## Mybpc3, Myosin-binding protein C, cardiac-type in Rattus norvegicus

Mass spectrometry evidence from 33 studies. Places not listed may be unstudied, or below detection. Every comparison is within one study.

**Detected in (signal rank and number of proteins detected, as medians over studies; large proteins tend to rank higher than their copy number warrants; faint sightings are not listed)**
- left ventricle [rank 4 of 5400 (1 study)]
- right ventricle [rank 10 of 3200 (2 studies, 5 to 14)]
- left atrium [rank 16 of 5600 (1 study)]
- heart ventricle [rank 10 of 2100 (1 study)]
- right atrium [rank 17 of 5700 (1 study)]
- heart left ventricle [rank 21 of 3300 (5 studies, 4 to 45)]
- cardiomyocyte-neuron co-culture [rank 29 of 2500 (1 study)]
- heart [rank 31 of 2100 (13 studies, middle half 14 to 39)]
- primitive heart tube [rank 61 of 7100 (1 study)]
- cardiomyocytes [rank 140 of 3500 (4 studies, 21 to 460)]
- atrial cardiomyocytes [rank 180 of 4400 (1 study)]
- cardiac fibroblasts [rank 670 of 2800 (1 study)]
- testis [rank 1600 of 2900 (1 study)]

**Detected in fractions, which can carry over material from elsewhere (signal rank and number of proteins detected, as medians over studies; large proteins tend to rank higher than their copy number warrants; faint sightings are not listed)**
- heart, mitochondria [rank 21 of 790 (1 study)]
- right ventricle, mitochondria [rank 120 of 2500 (1 study)]
- NCI-H358 cells in decellularized lung scaffold, extracellular matrix extract (Homo sapiens with Rattus norvegicus) [rank 790 of 3000 (1 study)]

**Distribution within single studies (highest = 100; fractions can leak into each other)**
- right ventricle 100, left ventricle 86, left atrium 37, right atrium 34
- heart 100, testis 2, brain 1

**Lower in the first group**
- lungs of neonatal rats; bronchopulmonary dysplasia model with vehicle vs sham: quantified only in Sham (n=6)

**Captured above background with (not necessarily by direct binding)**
- streptavidin pull-downs from adult rat cardiomyocytes expressing Cavβ2b-V5-APEX2, treated with biotin-phenol; biotinylated (+H2O2) vs non-activated (-H2O2) Cavβ2b-APEX2 pull-down: 27x (n=3)

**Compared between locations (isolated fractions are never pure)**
- Rattus norvegicus; cardiac fibroblasts vs cardiomyocytes: 5.6x lower (n=3)
- heart tissue of rats; left atrium vs left ventricle: 2.3x lower (n=3)
- heart tissue of rats; right atrium vs right ventricle: 2.9x lower (n=3)